XP_040512569.1 calumenin isoform X1, Gallus gallus

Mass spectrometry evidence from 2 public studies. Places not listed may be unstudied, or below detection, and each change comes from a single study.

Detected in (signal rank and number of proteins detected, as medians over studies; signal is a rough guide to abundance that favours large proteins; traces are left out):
  DF-1 cells	rank 170 of 2800 (1 study)
  DF-1 cells (Gallus gallus with Infectious bursal disease virus)	rank 230 of 2900 (1 study)
  upper beak epithelium	rank 700 of 1500 (1 study)
  egg tooth	rank 740 of 1400 (1 study)